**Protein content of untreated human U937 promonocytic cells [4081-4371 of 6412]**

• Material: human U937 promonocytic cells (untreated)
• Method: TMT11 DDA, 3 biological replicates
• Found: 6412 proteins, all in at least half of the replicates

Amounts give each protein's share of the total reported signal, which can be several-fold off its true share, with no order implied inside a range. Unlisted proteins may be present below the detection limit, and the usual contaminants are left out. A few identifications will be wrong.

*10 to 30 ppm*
• ACADS (Short-chain specific acyl-CoA dehydrogenase, mitochondrial)
• ACBD6 (Acyl-CoA-binding domain-containing protein 6)
• ADD3 (Gamma-adducin)
• ADGRV1 (Adhesion G-protein coupled receptor V1)
• AFDN (Afadin)
• AFG2B (ATPase family gene 2 protein homolog B)
• AGAP3 (Arf-GAP with GTPase, ANK repeat and PH domain-containing protein 3)
• AGPAT1 (1-acyl-sn-glycerol-3-phosphate acyltransferase alpha)
• ALG13 (UDP-N-acetylglucosamine transferase subunit ALG13)
• ALG9 (Alpha-1,2-mannosyltransferase ALG9)
• AMPD3 (AMP deaminase 3)
• ANPEP (Aminopeptidase N)
• AP4E1 (AP-4 complex subunit epsilon-1)
• APOL2 (Apolipoprotein L2)
• ARHGAP26 (Rho GTPase-activating protein 26)
• ARID4B (AT-rich interactive domain-containing protein 4B)
• ARL8A (ADP-ribosylation factor-like protein 8A)
• ATG4B (Cysteine protease ATG4B)
• ATG5 (Autophagy protein 5)
• ATP1A3 (Sodium/potassium-transporting ATPase subunit alpha-3)
• ATP6V0A2 (V-type proton ATPase 116 kDa subunit a 2)
• ATXN7L3B (Ataxin-7-like protein 3B)
• BAP1 (Ubiquitin carboxyl-terminal hydrolase BAP1)
• BBX (HMG box transcription factor BBX)
• BCKDK (Branched-chain alpha-ketoacid dehydrogenase kinase)
• BCR (Breakpoint cluster region protein)
• BIRC5 (Baculoviral IAP repeat-containing protein 5)
• BLOC1S2 (Biogenesis of lysosome-related organelles complex 1 subunit 2)
• BLTP3A (Bridge-like lipid transfer protein family member 3A)
• BSDC1 (BSD domain-containing protein 1)
• C11orf54 (Ester hydrolase C11orf54)
• C15orf39 (Uncharacterized protein C15orf39)
• C19orf25 (UPF0449 protein C19orf25)
• CACUL1 (CDK2-associated and cullin domain-containing protein 1)
• CAMK1D (Calcium/calmodulin-dependent protein kinase type 1D)
• CAMKK2 (Calcium/calmodulin-dependent protein kinase kinase 2)
• CAMKMT (Calmodulin-lysine N-methyltransferase)
• CASC3 (Protein CASC3)
• CBX4 (E3 SUMO-protein ligase CBX4)
• CCP110 (Centriolar coiled-coil protein of 110 kDa)
• CD74 (HLA class II histocompatibility antigen gamma chain)
• CDC20 (Cell division cycle protein 20 homolog)
• CDC26 (Anaphase-promoting complex subunit CDC26)
• CDIPT (CDP-diacylglycerol--inositol 3-phosphatidyltransferase)
• CDK7 (Cyclin-dependent kinase 7)
• CDKN2AIPNL (CDKN2AIP N-terminal-like protein)
• CENPO (Centromere protein O)
• CEP131 (Centrosomal protein of 131 kDa)
• CEP250 (Centrosome-associated protein CEP250)
• CEP76 (Centrosomal protein of 76 kDa)
• CETN3 (Centrin-3)
• CHCHD6 (MICOS complex subunit MIC25)
• CHD2 (Chromodomain-helicase-DNA-binding protein 2)
• CHMP6 (Charged multivesicular body protein 6)
• CHRAC1 (Chromatin accessibility complex protein 1)
• CIB1 (Calcium and integrin-binding protein 1)
• CLCN7 (H(+)/Cl(-) exchange transporter 7)
• CLN5 (Bis(monoacylglycero)phosphate synthase CLN5)
• CMIP (C-Maf-inducing protein)
• CNNM3 (Metal transporter CNNM3)
• CNTRL (Centriolin)
• COG3 (Conserved oligomeric Golgi complex subunit 3)
• COMMD2 (COMM domain-containing protein 2)
• COMMD3 (COMM domain-containing protein 3)
• COQ3 (Ubiquinone biosynthesis O-methyltransferase, mitochondrial)
• COX17 (Cytochrome c oxidase copper chaperone)
• COX19 (Cytochrome c oxidase assembly protein COX19)
• COX20 (Cytochrome c oxidase assembly protein COX20, mitochondrial)
• CPS1 (Carbamoyl-phosphate synthase [ammonia], mitochondrial)
• CRTC1 (CREB-regulated transcription coactivator 1)
• CSNK1G3 (Casein kinase I isoform gamma-3)
• CST7 (Cystatin-F)
• CSTB (Cystatin-B)
• CUX1 (Homeobox protein cut-like 1)
• DCTN5 (Dynactin subunit 5)
• DENND1A (DENN domain-containing protein 1A)
• DEPTOR (DEP domain-containing mTOR-interacting protein)
• DESI1 (Desumoylating isopeptidase 1)
• DGKA (Diacylglycerol kinase alpha)
• DHRS11 (Dehydrogenase/reductase SDR family member 11)
• DHTKD1 (2-oxoadipate dehydrogenase complex component E1)
• DIS3L (DIS3-like exonuclease 1)
• DPH1 (2-(3-amino-3-carboxypropyl)histidine synthase subunit 1)
• DPP8 (Dipeptidyl peptidase 8)
• DTNBP1 (Dysbindin)
• ECSIT (Evolutionarily conserved signaling intermediate in Toll pathway, mitochondrial)
• EIF4E3 (Eukaryotic translation initiation factor 4E type 3)
• ELL (RNA polymerase II elongation factor ELL)
• ELMOD2 (ELMO domain-containing protein 2)
• ELOVL1 (Very long chain fatty acid elongase 1)
• ENO3 (Beta-enolase)
• ERCC4 (DNA repair endonuclease XPF)
• ESS2 (Splicing factor ESS-2 homolog)
• EVI2B (Protein EVI2B)
• EYA3 (Protein phosphatase EYA3)
• FAAH (Fatty-acid amide hydrolase 1)
• FAM32A (Protein FAM32A)
• FAR1 (Fatty acyl-CoA reductase 1)
• FASTKD2 (FAST kinase domain-containing protein 2, mitochondrial)
• FBXO45 (F-box/SPRY domain-containing protein 1)
• FCF1 (rRNA-processing protein FCF1 homolog)
• GALNT1 (Polypeptide N-acetylgalactosaminyltransferase 1)
• GALNT7 (N-acetylgalactosaminyltransferase 7)
• GAMT (Guanidinoacetate N-methyltransferase)
• GATC (Glutamyl-tRNA(Gln) amidotransferase subunit C, mitochondrial)
• GATD1 (Glutamine amidotransferase-like class 1 domain-containing protein 1)
• GCC1 (GRIP and coiled-coil domain-containing protein 1)
• GLIPR2 (Golgi-associated plant pathogenesis-related protein 1)
• GOLIM4 (Golgi integral membrane protein 4)
• GPAA1 (GPI-anchor transamidase component GPAA1)
• GPAT4 (Glycerol-3-phosphate acyltransferase 4)
• GRPEL2 (GrpE protein homolog 2, mitochondrial)
• H2AC21 (Histone H2A type 2-B)
• HDAC3 (Histone deacetylase 3)
• HDAC6 (Protein deacetylase HDAC6)
• HDAC7 (Histone deacetylase 7)
• HIGD2A (HIG1 domain family member 2A, mitochondrial)
• HIRA (Protein HIRA)
• HS2ST1 (Heparan sulfate 2-O-sulfotransferase 1)
• HSD17B12 (Very-long-chain 3-oxoacyl-CoA reductase)
• HSH2D (Hematopoietic SH2 domain-containing protein)
• HSPA13 (Heat shock 70 kDa protein 13)
• HSPA1L (Heat shock 70 kDa protein 1-like)
• HUS1 (Checkpoint protein HUS1)
• IL2RG (Cytokine receptor common subunit gamma)
• INTS15 (Integrator complex subunit 15)
• IP6K1 (Inositol hexakisphosphate kinase 1)
• IQGAP3 (Ras GTPase-activating-like protein IQGAP3)
• ISOC2 (Isochorismatase domain-containing protein 2)
• KANK1 (KN motif and ankyrin repeat domain-containing protein 1)
• KIF20A (Kinesin-like protein KIF20A)
• KIF3B (Kinesin-like protein KIF3B)
• KLHDC4 (Kelch domain-containing protein 4)
• LENG1 (Leukocyte receptor cluster member 1)
• LGALS7 (Galectin-7)
• LRCH3 (DISP complex protein LRCH3)
• LRRC8D (Volume-regulated anion channel subunit LRRC8D)
• LYST (Lysosomal-trafficking regulator)
• MADD (MAP kinase-activating death domain protein)
• MALSU1 (Mitochondrial assembly of ribosomal large subunit protein 1)
• MALT1 (Mucosa-associated lymphoid tissue lymphoma translocation protein 1)
• MAN2B2 (Epididymis-specific alpha-mannosidase)
• MAP2K4 (Dual specificity mitogen-activated protein kinase kinase 4)
• MAP4K1 (Mitogen-activated protein kinase kinase kinase kinase 1)
• MAPT (Microtubule-associated protein tau)
• MCEE (Methylmalonyl-CoA epimerase, mitochondrial)
• MCM3AP (Germinal-center associated nuclear protein)
• MCUR1 (Mitochondrial calcium uniporter regulator 1)
• ME3 (NADP-dependent malic enzyme, mitochondrial)
• MED17 (Mediator of RNA polymerase II transcription subunit 17)
• MED6 (Mediator of RNA polymerase II transcription subunit 6)
• MIS18BP1 (Mis18-binding protein 1)
• MKLN1 (Muskelin)
• MOSPD2 (Motile sperm domain-containing protein 2)
• MPC2 (Mitochondrial pyruvate carrier 2)
• MPP7 (MAGUK p55 subfamily member 7)
• MRPL16 (Large ribosomal subunit protein uL16m)
• MRPL34 (Large ribosomal subunit protein bL34m)
• MRPS34 (Small ribosomal subunit protein mS34)
• MRPS7 (Small ribosomal subunit protein uS7m)
• MTF2 (Metal-response element-binding transcription factor 2)
• MTHFS (5-formyltetrahydrofolate cyclo-ligase)
• MTMR14 (Phosphatidylinositol-3,5-bisphosphate 3-phosphatase MTMR14)
• MTRES1 (Mitochondrial transcription rescue factor 1)
• MTRR (Methionine synthase reductase)
• MZT1 (Mitotic-spindle organizing protein 1)
• NAA16 (N-alpha-acetyltransferase 16, NatA auxiliary subunit)
• NAA35 (N-alpha-acetyltransferase 35, NatC auxiliary subunit)
• NDUFB7 (NADH dehydrogenase [ubiquinone] 1 beta subcomplex subunit 7)
• NDUFC1 (NADH dehydrogenase [ubiquinone] 1 subunit C1, mitochondrial)
• NDUFS5 (NADH dehydrogenase [ubiquinone] iron-sulfur protein 5)
• NEDD4L (E3 ubiquitin-protein ligase NEDD4-like)
• NEGR1 (Neuronal growth regulator 1)
• NF1 (Neurofibromin)
• NFATC2IP (NFATC2-interacting protein)
• NFRKB (Nuclear factor related to kappa-B-binding protein)
• NHSL2 (NHS-like protein 2)
• NISCH (Nischarin)
• NOPCHAP1 (NOP protein chaperone 1)
• NSL1 (Kinetochore-associated protein NSL1 homolog)
• NSMAF (Protein FAN)
• NUBP2 (Cytosolic Fe-S cluster assembly factor NUBP2)
• NUP35 (Nucleoporin NUP35)
• OIP5 (Protein Mis18-beta)
• OS9 (Protein OS-9)
• OTULINL (Inactive ubiquitin thioesterase OTULINL)
• OXSM (3-oxoacyl-[acyl-carrier-protein] synthase, mitochondrial)
• PARP14 (Protein mono-ADP-ribosyltransferase PARP14)
• PAXIP1 (PAX-interacting protein 1)
• PCLO (Protein piccolo)
• PCNT (Pericentrin)
• PEX6 (Peroxisomal ATPase PEX6)
• PHPT1 (14 kDa phosphohistidine phosphatase)
• PI4KB (Phosphatidylinositol 4-kinase beta)
• PIBF1 (Progesterone-induced-blocking factor 1)
• PIGBOS1 (Protein PIGBOS1)
• PIP4K2B (Phosphatidylinositol 5-phosphate 4-kinase type-2 beta)
• PLAUR (Urokinase plasminogen activator surface receptor)
• PMS1 (PMS1 protein homolog 1)
• POLE2 (DNA polymerase epsilon subunit 2)
• POLR2F (DNA-directed RNA polymerases I, II, and III subunit RPABC2)
• PPP2R2D (Serine/threonine-protein phosphatase 2A 55 kDa regulatory subunit B delta isoform)
• PRKCI (Protein kinase C iota type)
• PSMC3IP (Homologous-pairing protein 2 homolog)
• QPCTL (Glutaminyl-peptide cyclotransferase-like protein)
• QSOX2 (Sulfhydryl oxidase 2)
• RAB11FIP1 (Rab11 family-interacting protein 1)
• RAB23 (Ras-related protein Rab-23)
• RANBP10 (Ran-binding protein 10)
• RANBP9 (Ran-binding protein 9)
• RAP2B (Ras-related protein Rap-2b)
• RBM15B (Putative RNA-binding protein 15B)
• RCCD1 (RCC1 domain-containing protein 1)
• RDH13 (Retinol dehydrogenase 13)
• REEP4 (Receptor expression-enhancing protein 4)
• RFX1 (MHC class II regulatory factor RFX1)
• RFX5 (DNA-binding protein RFX5)
• RHOXF2B (Rhox homeobox family member 2B)
• RMND5A (E3 ubiquitin-protein transferase RMND5A)
• RNASE2 (Non-secretory ribonuclease)
• RNF123 (E3 ubiquitin-protein ligase RNF123)
• RNF5 (E3 ubiquitin-protein ligase RNF5)
• RP9 (Retinitis pigmentosa 9 protein)
• RPGR (X-linked retinitis pigmentosa GTPase regulator)
• RPS6KA4 (Ribosomal protein S6 kinase alpha-4)
• RPS6KB1 (Ribosomal protein S6 kinase beta-1)
• RPTOR (Regulatory-associated protein of mTOR)
• RUNX2 (Runt-related transcription factor 2)
• SAMSN1 (SAM domain-containing protein SAMSN-1)
• SATB2 (DNA-binding protein SATB2)
• SCAMP4 (Secretory carrier-associated membrane protein 4)
• SCRN2 (Secernin-2)
• SDE2 (Splicing regulator SDE2)
• SEC11C (Signal peptidase complex catalytic subunit SEC11C)
• SENP1 (Sentrin-specific protease 1)
• SETMAR (Histone-lysine N-methyltransferase SETMAR)
• SFXN4 (Sideroflexin-4)
• SIN3B (Paired amphipathic helix protein Sin3b)
• SKP2 (S-phase kinase-associated protein 2)
• SLC25A32 (Solute carrier family 25 member 32)
• SLC25A46 (Mitochondrial outer membrane protein SLC25A46)
• SLC29A1 (Equilibrative nucleoside transporter 1)
• SLC2A3 (Solute carrier family 2, facilitated glucose transporter member 3)
• SLC39A10 (Zinc transporter ZIP10)
• SLC7A6OS (Probable RNA polymerase II nuclear localization protein SLC7A6OS)
• SLFN13 (Schlafen family member 13)
• SNIP1 (Smad nuclear-interacting protein 1)
• SNRK (SNF-related serine/threonine-protein kinase)
• SNX8 (Sorting nexin-8)
• SOAT1 (Sterol O-acyltransferase 1)
• SPRYD4 (SPRY domain-containing protein 4)
• STAG3 (Cohesin subunit SA-3)
• STAT5B (Signal transducer and activator of transcription 5B)
• STRN3 (Striatin-3)
• SUV39H1 (Histone-lysine N-methyltransferase SUV39H1)
• TAPT1 (Transmembrane anterior posterior transformation protein 1 homolog)
• TARBP1 (tRNA (guanosine(18)-2'-O)-methyltransferase TARBP1)
• TCHP (Trichoplein keratin filament-binding protein)
• TFB1M (Dimethyladenosine transferase 1, mitochondrial)
• TIGAR (Fructose-2,6-bisphosphatase TIGAR)
• TIMM23 (Mitochondrial import inner membrane translocase subunit Tim23)
• TJAP1 (Tight junction-associated protein 1)
• TMEM209 (Transmembrane protein 209)
• TMEM65 (Transmembrane protein 65)
• TMEM70 (Transmembrane protein 70, mitochondrial)
• TMT1A (Thiol S-methyltransferase TMT1A)
• TMX4 (Thioredoxin-related transmembrane protein 4)
• TNIK (TRAF2 and NCK-interacting protein kinase)
• TNKS1BP1 (182 kDa tankyrase-1-binding protein)
• TNRC6B (Trinucleotide repeat-containing gene 6B protein)
• TOP3B (DNA topoisomerase 3-beta-1)
• TOR1A (Torsin-1A)
• TRABD (TraB domain-containing protein)
• TRAF2 (TNF receptor-associated factor 2)
• TRAPPC6A (Trafficking protein particle complex subunit 6A)
• TSC22D2 (TSC22 domain family protein 2)
• TTC5 (Tetratricopeptide repeat protein 5)
• TUBGCP4 (Gamma-tubulin complex component 4)
• TUT1 (Speckle targeted PIP5K1A-regulated poly(A) polymerase)
• UBE2R2 (Ubiquitin-conjugating enzyme E2 R2)
• UBQLN4 (Ubiquilin-4)
• UFM1 (Ubiquitin-fold modifier 1)
• USP34 (Ubiquitin carboxyl-terminal hydrolase 34)
• VPS26C (Vacuolar protein sorting-associated protein 26C)
• VPS8 (Vacuolar protein sorting-associated protein 8 homolog)
• WWP2 (NEDD4-like E3 ubiquitin-protein ligase WWP2)
• XPC (DNA repair protein complementing XP-C cells)
• YIPF5 (Protein YIPF5)
• ZFC3H1 (Zinc finger C3H1 domain-containing protein)
• ZFPL1 (Zinc finger protein-like 1)
• ZNF830 (Zinc finger protein 830)